Rattus norvegicus Pabpc1 (Polyadenylate-binding protein 1)

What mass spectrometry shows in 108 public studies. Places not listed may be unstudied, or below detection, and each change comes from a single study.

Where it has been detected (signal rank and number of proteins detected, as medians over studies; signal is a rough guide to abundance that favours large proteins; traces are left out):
* heart primordium [#67 of 7200 (1 study)]
* INS-1 cells [#80 of 5000 (1 study)]
* spermatids [#78 of 4200 (1 study)]
* RCS cells [#71 of 3400 (1 study)]
* primitive heart tube [#110 of 7100 (1 study)]
* INS-1 832/13 cells [#83 of 3200 (1 study)]
* spermatocytes [#110 of 4300 (1 study)]
* oligodendrocyte precursor cells [#94 of 3400 (1 study)]
* submandibular gland [#120 of 4700 (1 study)]
* testis [#110 of 3000 (4 studies, 79 to 190)]
* prostate [#150 of 3900 (1 study)]
* INS-1E cells [#200 of 6300 (2 studies, 160 to 240)]
* ovary [#140 of 2400 (1 study)]
* PC12 cells [#170 of 3600 (3 studies, 170 to 220)]
* astrocytes [#150 of 2200 (2 studies, 74 to 220)]
* atrial cardiomyocytes [#220 of 4400 (1 study)]
* cardiomyocytes [#230 of 3500 (4 studies, 160 to 490)]
* cardiac fibroblasts [#230 of 2800 (1 study)]
* cultured neuronal cells [#360 of 6300 (1 study)]
* cortical neurons [#270 of 3300 (2 studies, 190 to 350)]
* frontal cortex [#360 of 5800 (2 studies, 350 to 380)]
* NR8383 cells [#290 of 3700 (2 studies, 260 to 320)]
* trigeminal ganglion [#340 of 4800 (1 study)]
* ependymal cells [#180 of 1100 (1 study)]
* thymus [#330 of 3800 (1 study)]
* spleen [#280 of 2600 (1 study)]
* cardiomyocyte-neuron co-culture [#310 of 2500 (1 study)]
* C6 cells [#210 of 1100 (2 studies, 170 to 240)]
* neurointermediate lobe of pituitary [#590 of 7400 (2 studies, 280 to 900)]
* medial prefrontal cortex [#470 of 4500 (1 study)]
* medial amygdala [#470 of 4500 (1 study)]
* biotube graft [#280 of 1600 (1 study)]
* liver [#410 of 3300 (13 studies, middle half 330 to 520)]
* lateral septum [#460 of 3800 (1 study)]
* visual cortex [#330 of 1900 (1 study)]
* NR8383 macrophages [#290 of 1300 (1 study)]
* heart ventricle [#390 of 2100 (1 study)]
* skin [#240 of 780 (1 study)]
* brain [#490 of 3200 (9 studies, middle half 400 to 670)]
* cerebellar white matter [#620 of 4900 (1 study)]
* cerebellum molecular layer [#640 of 5100 (1 study)]
* colon [#380 of 1800 (1 study)]
* hippocampus [#630 of 4400 (9 studies, middle half 460 to 690)]
* primary hepatocytes [#450 of 2200 (1 study)]
* nucleus accumbens [#770 of 5900 (2 studies, 360 to 1200)]
* kidney [#640 of 4000 (6 studies, 380 to 1000)]
* left atrium [#760 of 5600 (1 study)]
* right atrium [#760 of 5700 (1 study)]
* Sertoli cells [#670 of 4400 (1 study)]
* lung [#730 of 5100 (3 studies, 470 to 870)]
* bone marrow mesenchymal stromal cells [#880 of 7300 (1 study)]
* spinal cord [#850 of 5500 (4 studies, 190 to 1500)]
* left ventricle [#840 of 5400 (1 study)]
* right ventricle [#840 of 5300 (1 study)]
* neocortex [#660 of 3300 (1 study)]
* glomerulus [#950 of 6200 (1 study)]
* kidney tubules [#980 of 5900 (1 study)]
* cerebral cortex [#800 of 3900 (1 study)]
* cochlea [#630 of 2000 (1 study)]
* bronchoalveolar lavage fluid [#500 of 1100 (1 study)]
* muscle [#670 of 1400 (1 study)]
* heart [#1200 of 4200 (9 studies, middle half 930 to 1400)]
* plantaris muscle [#630 of 1100 (1 study)]
* spinal dorsal horn [#840 of 1700 (1 study)]
* skeletal muscle [#1300 of 2600 (2 studies, 750 to 1900)]
* heart left ventricle [#1600 of 3300 (3 studies, 1200 to 1700)]

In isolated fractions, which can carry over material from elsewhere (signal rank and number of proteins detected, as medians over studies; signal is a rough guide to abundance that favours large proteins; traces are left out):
* L6 myoblasts, membranes [#100 of 6200 (1 study)]
* liver, microsomes [#130 of 5400 (1 study)]
* INS-1E cells, membranes [#220 of 9300 (1 study)]
* INS-1E cells, nucleus [#250 of 9300 (1 study)]
* INS-1E cells, cytoplasm [#240 of 6800 (1 study)]
* cultured neurons, membranes [#170 of 2300 (1 study)]
* cardiomyocytes, membranes and myofilaments [#160 of 1500 (1 study)]
* NR8383 cells, culture medium [#140 of 780 (1 study)]
* PC12 cells, culture medium [#230 of 1600 (2 studies, 170 to 280)]
* spermatids, manchette [#260 of 1700 (1 study)]
* frontal cortex, synaptosomes [#580 of 6700 (1 study)]
* C6 cells, culture medium [#180 of 630 (1 study)]
* right ventricle, mitochondria [#360 of 2500 (1 study)]
* prefrontal cortex, synaptosomes [#310 of 1800 (1 study)]
* hippocampus, synaptoneurosomes [#460 of 3800 (1 study)]
* hippocampus, synaptosomes [#460 of 2100 (1 study)]
* cultured neuronal cells, culture medium [#600 of 2900 (1 study)]

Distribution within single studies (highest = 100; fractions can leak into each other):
* testis 100, liver 43, spleen 39, kidney 24, down to heart 9
* testis 100, lung 21, kidney 20, skeletal muscle 7
* testis 100, liver 34, kidney 23, brain 22

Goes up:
* hearts of young Sprague-Dawley rats, males and females pooled | doxorubicin vs saline | 1.5-fold (n=6)
* liver of male Sprague-Dawley rats | pork protein diet vs casein diet | 1.4-fold (n=10)

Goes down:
* membrane-enriched fraction of rat L6 myoblast cell line differentiated into myotubes | 3 days of differentiation vs undifferentiated myoblasts | 1.4-fold (n=3)
* membrane-enriched fraction of rat L6 myoblast cell line differentiated into myotubes | 7-day myotubes vs undifferentiated myoblasts | 1.7-fold (n=3)

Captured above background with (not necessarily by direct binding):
* streptavidin pull-downs of biotinylated proteins from neonatal rat ventricular cardiomyocytes expressing BioID2 | Cypher-BioID2 pull-down vs BioID2 alone | 2.1-fold (n=3)

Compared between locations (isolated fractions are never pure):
* decellularized extracellular matrix from adult Sprague-Dawley rat adrenal cortex | outer fraction vs inner fraction | 2.5-fold lower (n=6)
* Rattus norvegicus | brain vs liver | 1.6-fold lower (n=3)
* Rattus norvegicus INS-1E cells | nucleus vs total lysate | 1.6-fold higher (n=3)
* Rattus norvegicus | kidney vs liver | 1.5-fold lower (n=3)
* Rattus norvegicus | liver vs brain | 2.1-fold higher (n=8, technical repeats)
* Rattus norvegicus | skeletal muscle vs liver, both fresh frozen | 2.2-fold lower (n=4)
* Rattus norvegicus | leg muscle vs kidney | 2.6-fold lower (n=4)
* Rattus norvegicus | testis vs liver, both fresh frozen | 2.9-fold higher (n=4)
* Rattus norvegicus | testis vs kidney | 5.1-fold higher (n=4)
* Rattus norvegicus | testis vs liver | 2.5-fold higher (n=3)